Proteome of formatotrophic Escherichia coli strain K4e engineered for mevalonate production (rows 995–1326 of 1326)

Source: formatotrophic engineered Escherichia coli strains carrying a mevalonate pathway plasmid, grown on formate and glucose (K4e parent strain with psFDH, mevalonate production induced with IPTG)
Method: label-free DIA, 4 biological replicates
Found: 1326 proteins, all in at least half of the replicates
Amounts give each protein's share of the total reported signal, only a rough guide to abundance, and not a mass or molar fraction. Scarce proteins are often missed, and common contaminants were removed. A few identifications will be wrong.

Lipopolysaccharide export system permease protein LptF (lptF): 43 ppm; Aerobic glycerol-3-phosphate dehydrogenase (glpD): 43 ppm; Thioredoxin-2 (trxC): 43 ppm; Uncharacterized sulfatase YdeN (ydeN): 43 ppm; Isoaspartyl peptidase (iaaA): 43 ppm; Uncharacterized protein YgiM (ygiM): 43 ppm; Exopolyphosphatase (ppx): 42 ppm; Regulator of sigma D (rsd): 42 ppm; Pyrimidine-specific ribonucleoside hydrolase RihA (rihA): 42 ppm.
Cyclopropane-fatty-acyl-phospholipid synthase (cfa): 41 ppm; 1-(5-phosphoribosyl)-5-[(5-phosphoribosylamino)methylideneamino] imidazole-4-carboxamide isomerase (hisA): 41 ppm; Pyruvate formate-lyase 1-activating enzyme (pflA): 40 ppm; D-malate dehydrogenase [decarboxylating] (dmlA): 40 ppm; Lipoprotein-releasing system ATP-binding protein LolD (lolD): 40 ppm, seen in 3 of 4; FMN-dependent NADH-azoreductase (azoR): 40 ppm; Uncharacterized protein YaiA (yaiA): 40 ppm; dTDP-4-dehydrorhamnose reductase (rfbD): 40 ppm; UPF0441 protein YgiB (ygiB): 40 ppm.
Farnesyl diphosphate synthase (ispA): 40 ppm; 50S ribosomal protein L33 (rpmG): 39 ppm; Ethanolamine utilization protein EutL (eutL): 39 ppm; Protein YdeJ (ydeJ): 39 ppm; Uncharacterized HTH-type transcriptional regulator YeeY (yeeY): 39 ppm; Uncharacterized protein YbjD (ybjD): 38 ppm; D-methionine transport system permease protein MetI (metI): 38 ppm; Protein YhgF (yhgF): 38 ppm; Colicin I receptor (cirA): 38 ppm.
Uncharacterized protein YigP (yigP): 38 ppm; Bifunctional protein TrpGD (trpGD): 38 ppm; Lipopolysaccharide export system protein LptA (lptA): 38 ppm; Uncharacterized transcriptional regulator YjhU (yjhU): 38 ppm; Uncharacterized protein YdhS (ydhS): 38 ppm; Uncharacterized lipoprotein YceB (yceB): 38 ppm, seen in 3 of 4; Uncharacterized protein YmjA (ymjA): 37 ppm; ATP-dependent RNA helicase DeaD (deaD): 37 ppm; Nicotinate-nucleotide pyrophosphorylase [carboxylating] (nadC): 37 ppm.
Ecotin (eco): 37 ppm; Phospho-2-dehydro-3-deoxyheptonate aldolase, Tyr-sensitive (aroF): 37 ppm; UPF0283 membrane protein YcjF (ycjF): 37 ppm; Outer membrane lipoprotein RcsF (rcsF): 36 ppm; UDP-glucose 6-dehydrogenase (ugd): 36 ppm, seen in 3 of 4; Periplasmic beta-glucosidase (bglX): 36 ppm; High-affinity branched-chain amino acid transport ATP-binding protein LivF (livF): 36 ppm; Sensor protein CpxA (cpxA): 36 ppm; Free methionine-R-sulfoxide reductase (msrC): 36 ppm.
Uncharacterized protein YdcH (ydcH): 36 ppm; LexA repressor (lexA): 36 ppm; Acyl-CoA thioesterase I (tesA): 36 ppm; Glycogen debranching enzyme (glgX): 36 ppm; Protein CreA (creA): 35 ppm; Protein-export membrane protein SecG (secG): 35 ppm; Nickel-responsive regulator (nikR): 34 ppm; ECF RNA polymerase sigma-E factor (rpoE): 34 ppm; 2-deoxyglucose-6-phosphate phosphatase (yniC): 34 ppm.
Uncharacterized protein YfeY (yfeY): 34 ppm; Ribosomal RNA large subunit methyltransferase J (rlmJ): 33 ppm; UPF0253 protein YaeP (yaeP): 33 ppm; Sigma factor-binding protein Crl (crl): 33 ppm; 2Fe-2S ferredoxin (fdx): 33 ppm; DNA topoisomerase 4 subunit A (parC): 33 ppm; 50S ribosomal protein L32 (rpmF): 33 ppm; Putative outer membrane porin protein NmpC (nmpC): 33 ppm; Protein YhjK (yhjK): 33 ppm.
N,N'-diacetylchitobiose-specific phosphotransferase enzyme IIB component (chbB): 33 ppm; Iron uptake system component EfeO (efeO): 33 ppm; Ribosomal RNA small subunit methyltransferase B (rsmB): 33 ppm; UPF0482 protein YnfB (ynfB): 32 ppm; Sugar phosphatase YfbT (yfbT): 32 ppm; Diaminopimelate epimerase (dapF): 32 ppm; Orotidine 5'-phosphate decarboxylase (pyrF): 32 ppm; GTP pyrophosphokinase (relA): 32 ppm, seen in 3 of 4; Inner membrane protein YccF (yccF): 32 ppm.
Vitamin B12 transporter BtuB (btuB): 32 ppm; Uncharacterized HTH-type transcriptional regulator YhaJ (yhaJ): 32 ppm; ADP compounds hydrolase NudE (nudE): 31 ppm; Disulfide-bond oxidoreductase YghU (yghU): 31 ppm; Uncharacterized deoxyribonuclease YjjV (yjjV): 31 ppm; G/U mismatch-specific DNA glycosylase (mug): 31 ppm; Murein tetrapeptide carboxypeptidase (ldcA): 31 ppm; Dihydrofolate reductase FolM (folM): 31 ppm; Adenosylmethionine-8-amino-7-oxononanoate aminotransferase (bioA): 31 ppm.
Adenosine deaminase (add): 31 ppm; Uncharacterized protein YqcA (yqcA): 31 ppm; Maltose operon periplasmic protein (malM): 30 ppm; Phosphatidylglycerophosphatase C (pgpC): 30 ppm; Bifunctional protein GlmU (glmU): 30 ppm; (Dimethylallyl)adenosine tRNA methylthiotransferase MiaB (miaB): 30 ppm; Endo-type membrane-bound lytic murein transglycosylase A (emtA): 30 ppm; Phosphate-specific transport system accessory protein PhoU (phoU): 30 ppm; Phosphate starvation-inducible protein PsiF (psiF): 29 ppm.
Imidazole glycerol phosphate synthase subunit HisF (hisF): 29 ppm; Lipopolysaccharide regulatory protein (yciM): 29 ppm; Aerobic C4-dicarboxylate transport protein (dctA): 29 ppm; tRNA-specific 2-thiouridylase MnmA (mnmA): 29 ppm; Blue copper oxidase CueO (cueO): 29 ppm; Chromosome partition protein MukE (mukE): 29 ppm; PTS-dependent dihydroxyacetone kinase, ADP-binding subunit DhaL (dhaL): 28 ppm; 3-dehydroquinate dehydratase (aroD): 28 ppm; Succinate dehydrogenase hydrophobic membrane anchor subunit (sdhD): 28 ppm.
Multidrug resistance protein MdtF (mdtF): 28 ppm; Thymidine kinase (tdk): 28 ppm; Protein AsmA (asmA): 28 ppm; Transcriptional regulatory protein BaeR (baeR): 28 ppm; Cysteine synthase B (cysM): 28 ppm; Glycerol dehydrogenase (gldA): 28 ppm; Uncharacterized protein YbgF (ybgF): 28 ppm; FKBP-type 16 kDa peptidyl-prolyl cis-trans isomerase (fkpB): 28 ppm; Penicillin-binding protein 1B (mrcB): 28 ppm.
Thiazole synthase (thiG): 27 ppm; Replicative DNA helicase (dnaB): 27 ppm; Ethanolamine ammonia-lyase heavy chain (eutB): 27 ppm; UDP-glucose 4-epimerase (galE): 27 ppm; ATP-binding/permease protein CydD (cydD): 27 ppm; UPF0502 protein YceH (yceH): 26 ppm; Autoinducer 2 kinase LsrK (lsrK): 26 ppm; Dephospho-CoA kinase (coaE): 26 ppm, seen in 2 of 4; Transcriptional repressor FrmR (frmR): 26 ppm.
era: 26 ppm; Probable phosphatase YcdX (ycdX): 26 ppm; Dihydroorotate dehydrogenase (quinone) (pyrD): 26 ppm; Uncharacterized protein YbgS (ybgS): 26 ppm; Uncharacterized protein YeaO (yeaO): 25 ppm; Ribonuclease 3 (rnc): 25 ppm; Uncharacterized protein YceD (yceD): 25 ppm; D-xylose-binding periplasmic protein (xylF): 25 ppm; Imidazole glycerol phosphate synthase subunit HisH (hisH): 25 ppm.
Serine endoprotease DegS (degS): 25 ppm, seen in 3 of 4; Probable L,D-transpeptidase YcbB (ycbB): 25 ppm; N-acetylneuraminate lyase (nanA): 25 ppm; Thiol:disulfide interchange protein DsbC (dsbC): 24 ppm; Phosphotransferase RcsD (rcsD): 24 ppm; Riboflavin biosynthesis protein RibF (ribF): 24 ppm; Holliday junction ATP-dependent DNA helicase RuvA (ruvA): 24 ppm; UDP-N-acetylmuramoyl-L-alanyl-D-glutamate--2,6-diaminopimelate ligase (murE): 24 ppm; Probable phospholipid ABC transporter permease protein MlaE (mlaE): 23 ppm.
Uncharacterized protein YggN (yggN): 23 ppm; N-acetylglucosamine repressor (nagC): 23 ppm; Uncharacterized protein YtfB (ytfB): 23 ppm; Na(+)/H(+) antiporter NhaB (nhaB): 23 ppm; Protein YciN (yciN): 23 ppm; Fatty acid oxidation complex subunit alpha (fadJ): 23 ppm; Stationary phase-inducible protein CsiE (csiE): 23 ppm; Ribosomal RNA large subunit methyltransferase I (rlmI): 23 ppm; tRNA N6-adenosine threonylcarbamoyltransferase (tsaD): 23 ppm.
High-affinity branched-chain amino acid transport ATP-binding protein LivG (livG): 23 ppm; Molybdopterin synthase sulfur carrier subunit (moaD): 23 ppm; Co-chaperone protein HscB (hscB): 23 ppm, seen in 3 of 4; NAD-dependent protein deacylase (cobB): 23 ppm, seen in 3 of 4; 3-ketoacyl-CoA thiolase (fadI): 23 ppm; Hydrogen peroxide-inducible genes activator (oxyR): 22 ppm; Acylphosphatase (yccX): 22 ppm; Hydrolase YafV (yafV): 22 ppm, seen in 3 of 4; Inner membrane protein YagU (yagU): 22 ppm.
Murein hydrolase activator NlpD (nlpD): 22 ppm; D-serine/D-alanine/glycine transporter (cycA): 22 ppm; Uncharacterized protein YcgB (ycgB): 21 ppm; D-mannonate oxidoreductase (uxuB): 21 ppm, seen in 2 of 4; Quinone oxidoreductase 2 (qorB): 21 ppm; Holliday junction ATP-dependent DNA helicase RuvB (ruvB): 21 ppm; Chromosome partition protein MukB (mukB): 21 ppm; ravA: 20 ppm; Probable phosphoribulokinase (prkB): 20 ppm, seen in 2 of 4.
Ubiquinone biosynthesis O-methyltransferase (ubiG): 20 ppm, seen in 3 of 4; Lipoprotein NlpE (nlpE): 20 ppm; Molybdate-binding periplasmic protein (modA): 20 ppm; Homocysteine S-methyltransferase (mmuM): 20 ppm; Ribosomal RNA large subunit methyltransferase G (rlmG): 20 ppm, seen in 3 of 4; Cell division protein ZapD (zapD): 20 ppm, seen in 3 of 4; S-adenosylmethionine decarboxylase proenzyme (speD): 20 ppm; ATP-dependent dethiobiotin synthetase BioD 1 (bioD1): 20 ppm; Uracil-DNA glycosylase (ung): 20 ppm, seen in 3 of 4.
Endoribonuclease YbeY (ybeY): 19 ppm; 4-alpha-glucanotransferase (malQ): 19 ppm, seen in 3 of 4; Protein MpaA (mpaA): 19 ppm, seen in 3 of 4; NADH-quinone oxidoreductase subunit A (nuoA): 19 ppm; Cell division protein FtsN (ftsN): 19 ppm; N-acetyl-D-glucosamine kinase (nagK): 19 ppm; Uncharacterized ABC transporter ATP-binding protein YbbA (ybbA): 19 ppm, seen in 3 of 4; Sulfate/thiosulfate import ATP-binding protein CysA (cysA): 19 ppm, seen in 3 of 4; Nicotinamide-nucleotide amidohydrolase PncC (pncC): 18 ppm.
Esterase YdiI (ydiI): 18 ppm; Uncharacterized HTH-type transcriptional regulator YciT (yciT): 18 ppm, seen in 3 of 4; N-acyltransferase YncA (yncA): 18 ppm, seen in 3 of 4; 3-deoxy-D-manno-octulosonate 8-phosphate phosphatase KdsC (kdsC): 18 ppm; Bifunctional protein FolC (folC): 18 ppm; Long-chain acyl-CoA thioesterase FadM (fadM): 18 ppm, seen in 3 of 4; Ribosomal RNA small subunit methyltransferase I (rsmI): 17 ppm; Inorganic triphosphatase (ygiF): 17 ppm; tRNA threonylcarbamoyladenosine biosynthesis protein TsaB (tsaB): 17 ppm.
tRNA sulfurtransferase (thiI): 17 ppm; Inner membrane protein YebE (yebE): 17 ppm; Galactokinase (galK): 16 ppm; UPF0381 protein YiiS (yiiS): 16 ppm; Exodeoxyribonuclease I (sbcB): 16 ppm; N-acetyl-gamma-glutamyl-phosphate reductase (argC): 16 ppm; UDP-N-acetylenolpyruvoylglucosamine reductase (murB): 16 ppm, seen in 3 of 4; Dihydrofolate reductase (folA): 16 ppm; Uridine kinase (udk): 16 ppm.
Catecholate siderophore receptor Fiu (fiu): 16 ppm; Inner membrane protein YjcH (yjcH): 16 ppm; Lipopolysaccharide export system permease protein LptG (lptG): 16 ppm, seen in 3 of 4; Acyl-coenzyme A dehydrogenase (fadE): 16 ppm; Transcriptional regulatory protein QseB (qseB): 16 ppm; Dihydropteroate synthase (folP): 16 ppm; Gamma-glutamyltranspeptidase (ggt): 16 ppm, seen in 3 of 4; Protein MraZ (mraZ): 16 ppm; HTH-type transcriptional regulator DicA (dicA): 16 ppm.
UPF0352 protein YejL (yejL): 15 ppm; Inner membrane amino-acid ABC transporter permease protein YecS (yecS): 15 ppm; Zinc uptake regulation protein (zur): 15 ppm; Type I restriction enzyme EcoKI R protein (hsdR): 15 ppm, seen in 3 of 4; Glycine cleavage system transcriptional repressor (gcvR): 15 ppm; Chromosomal replication initiator protein DnaA (dnaA): 15 ppm; Lysine decarboxylase, constitutive (ldcC): 15 ppm; Putative Lon protease homolog (ycbZ): 15 ppm; Uncharacterized protein YidQ (yidQ): 15 ppm.
L-threonine dehydratase biosynthetic IlvA (ilvA): 14 ppm, seen in 3 of 4; Stationary-phase-induced ribosome-associated protein (sra): 14 ppm; Aromatic amino acid transport protein AroP (aroP): 14 ppm; Glycine betaine/L-proline transport ATP-binding protein ProV (proV): 14 ppm, seen in 3 of 4; Cation/acetate symporter ActP (actP): 14 ppm; Hydroxyacylglutathione hydrolase (gloB): 14 ppm; Poly(A) polymerase I (pcnB): 14 ppm, seen in 3 of 4; 3-octaprenyl-4-hydroxybenzoate carboxy-lyase partner protein (ubiX): 14 ppm, seen in 3 of 4; GMP reductase (guaC): 14 ppm.
Putative glycosyltransferase WbbK (wbbK): 13 ppm, seen in 3 of 4; Sulfate adenylyltransferase subunit 1 (cysN): 13 ppm; Biopolymer transport protein ExbB (exbB): 13 ppm; Formate dehydrogenase-O major subunit (fdoG): 13 ppm, seen in 3 of 4; N5-carboxyaminoimidazole ribonucleotide synthase (purK): 13 ppm; Uncharacterized ABC transporter ATP-binding protein YdcT (ydcT): 13 ppm, seen in 3 of 4; Antigen 43 (flu): 13 ppm; Protoporphyrinogen IX dehydrogenase [menaquinone] (hemG): 12 ppm; Uncharacterized HTH-type transcriptional regulator YeiE (yeiE): 12 ppm.
Pantothenate kinase (coaA): 12 ppm; Protein AmpE (ampE): 12 ppm; Probable pyridine nucleotide-disulfide oxidoreductase YkgC (ykgC): 12 ppm; Uncharacterized protein YdhQ (ydhQ): 12 ppm, seen in 3 of 4; Transcriptional regulatory protein UhpA (uhpA): 12 ppm; Non-specific ribonucleoside hydrolase RihC (rihC): 12 ppm; Trk system potassium uptake protein TrkA (trkA): 12 ppm; Uncharacterized protein YhcM (yhcM): 12 ppm; Phosphodiesterase YfcE (yfcE): 12 ppm.
Ribosomal silencing factor RsfS (rsfS): 12 ppm; Proline/betaine transporter (proP): 12 ppm; Helicase IV (helD): 12 ppm; Molybdopterin synthase catalytic subunit (moaE): 11 ppm, seen in 3 of 4; Antitoxin RelB (relB): 11 ppm; Glutamine transport system permease protein GlnP (glnP): 11 ppm; Uncharacterized oxidoreductase YciK (yciK): 11 ppm; DNA polymerase III subunit tau (dnaX): 11 ppm, seen in 3 of 4; HTH-type transcriptional repressor NsrR (nsrR): 11 ppm, seen in 2 of 4.
2,4-dienoyl-CoA reductase (fadH): 11 ppm; Probable transcriptional regulatory protein YeeN (yeeN): 11 ppm; Bifunctional glutathionylspermidine synthetase/amidase (gss): 11 ppm; Uncharacterized protein YmdF (ymdF): 11 ppm; Macrolide export protein MacA (macA): 10 ppm; Inner membrane protein YbaL (ybaL): 10 ppm; Phosphoribosylglycinamide formyltransferase (purN): 10 ppm; Uncharacterized protein YhfK (yhfK): 10 ppm; Protein YcgL (ycgL): 9.9 ppm, seen in 3 of 4.
Uncharacterized N-acetyltransferase YjgM (yjgM): 9.7 ppm; N-acetylmuramoyl-L-alanine amidase AmiD (amiD): 9.7 ppm; Aminoglycoside 3'-phosphotransferase (neo): 9.6 ppm, seen in 2 of 4; Probable HTH-type transcriptional regulator LrhA (lrhA): 9.5 ppm, seen in 2 of 4; Protein YebF (yebF): 9.5 ppm, seen in 2 of 4; Uncharacterized oxidoreductase YbdH (ybdH): 9.3 ppm; Uncharacterized protein YtfJ (ytfJ): 9.3 ppm, seen in 3 of 4; Phospholipase A1 (pldA): 9.2 ppm, seen in 3 of 4; Ribosomal RNA large subunit methyltransferase M (rlmM): 9.2 ppm.
Oligopeptide transport ATP-binding protein OppF (oppF): 9 ppm, seen in 3 of 4; NADPH-dependent 7-cyano-7-deazaguanine reductase (queF): 8.7 ppm; Phosphate import ATP-binding protein PstB (pstB): 8.6 ppm, seen in 2 of 4; NMN amidohydrolase-like protein YfaY (yfaY): 8.4 ppm; Multiphosphoryl transfer protein 2 (ptsA): 8.2 ppm; DnaA initiator-associating protein DiaA (diaA): 8.2 ppm; 2-octaprenylphenol hydroxylase (ubiI): 8 ppm, seen in 2 of 4; Probable formate transporter 1 (focA): 7.6 ppm, seen in 2 of 4; HTH-type transcriptional regulator MetR (metR): 7.6 ppm, seen in 2 of 4.
Small heat shock protein IbpB (ibpB): 7.6 ppm, seen in 3 of 4; 7-carboxy-7-deazaguanine synthase (queE): 7.6 ppm; Uncharacterized protein YqcC (yqcC): 7.5 ppm, seen in 3 of 4; Phage shock protein B (pspB): 7.5 ppm, seen in 3 of 4; Protein TolQ (tolQ): 7.4 ppm; DNA primase (dnaG): 7.4 ppm; Maltose/maltodextrin import ATP-binding protein MalK (malK): 7.4 ppm; Long-chain fatty acid transport protein (fadL): 7.3 ppm, seen in 3 of 4; Fatty acid metabolism regulator protein (fadR): 7.3 ppm, seen in 3 of 4.
Succinate dehydrogenase cytochrome b556 subunit (sdhC): 7.2 ppm; UPF0033 protein YedF (yedF): 7 ppm, seen in 2 of 4; Putative ribosome biogenesis GTPase RsgA (rsgA): 7 ppm; Modulator of drug activity B (mdaB): 7 ppm, seen in 2 of 4; Probable acetyl-CoA acetyltransferase (yqeF): 7 ppm; Copper homeostasis protein CutC (cutC): 6.9 ppm, seen in 2 of 4; N-acetylmuramic acid 6-phosphate etherase (murQ): 6.9 ppm, seen in 2 of 4; Transcriptional regulatory protein CusR (cusR): 6.7 ppm, seen in 3 of 4; ATP synthase subunit a (atpB): 6.7 ppm, seen in 3 of 4.
Putrescine aminotransferase (patA): 6.6 ppm, seen in 2 of 4; Enterobactin synthase component E (entE): 6.4 ppm, seen in 3 of 4; Arabinose 5-phosphate isomerase GutQ (gutQ): 6 ppm, seen in 2 of 4; Dual-specificity RNA methyltransferase RlmN (rlmN): 5.9 ppm, seen in 3 of 4; Uncharacterized protein YjiN (yjiN): 5.8 ppm, seen in 3 of 4; Putative membrane protein IgaA homolog (yrfF): 5.7 ppm, seen in 3 of 4; Glutamate-ammonia-ligase adenylyltransferase (glnE): 5.5 ppm; 1-acyl-sn-glycerol-3-phosphate acyltransferase (plsC): 5.2 ppm; Uncharacterized amino-acid ABC transporter ATP-binding protein YecC (yecC): 4.8 ppm.
Uncharacterized lipoprotein YgeR (ygeR): 4.7 ppm, seen in 2 of 4; Starvation-sensing protein RspB (rspB): 4.5 ppm, seen in 2 of 4; Protein translocase subunit SecF (secF): 4.5 ppm, seen in 3 of 4; Glutathione import ATP-binding protein GsiA (gsiA): 4.5 ppm, seen in 3 of 4; Uncharacterized protein YpfJ (ypfJ): 4.3 ppm; Guanylate kinase (gmk): 4.3 ppm; Oligopeptide transport ATP-binding protein OppD (oppD): 4.3 ppm; 2-methylcitrate synthase (prpC): 4.3 ppm, seen in 2 of 4; Uncharacterized lipoprotein YajI (yajI): 4 ppm, seen in 2 of 4.
Mrr restriction system protein (mrr): 4 ppm; Formate dehydrogenase (fdsA): 3.8 ppm, seen in 2 of 4; Cytoplasmic alpha-amylase (amyA): 3.7 ppm; Putrescine transport ATP-binding protein PotG (potG): 3.5 ppm, seen in 3 of 4; Bifunctional uridylyltransferase/uridylyl-removing enzyme (glnD): 3.4 ppm, seen in 3 of 4; Septum site-determining protein MinC (minC): 3.1 ppm; Glycine cleavage system transcriptional activator (gcvA): 3 ppm; Enterobactin synthase component F (entF): 2.3 ppm, seen in 3 of 4; HTH-type transcriptional regulator GntR (gntR): 2.2 ppm, seen in 2 of 4.
Probable phosphoglycerate mutase GpmB (gpmB): 2.1 ppm, seen in 2 of 4; tRNA-dihydrouridine synthase A (dusA): 1.8 ppm, seen in 3 of 4; Guanosine-5'-triphosphate,3'-diphosphate pyrophosphatase (gppA): 1.5 ppm, seen in 3 of 4; Lon protease (lon): 1.3 ppm, seen in 2 of 4; Glycerophosphoryl diester phosphodiesterase (glpQ): 0.95 ppm, seen in 2 of 4; UPF0061 protein YdiU (ydiU): 0.76 ppm, seen in 2 of 4; Flavohemoprotein (hmp): 0.42 ppm, seen in 2 of 4; Large-conductance mechanosensitive channel (mscL): 0.26 ppm, seen in 2 of 4.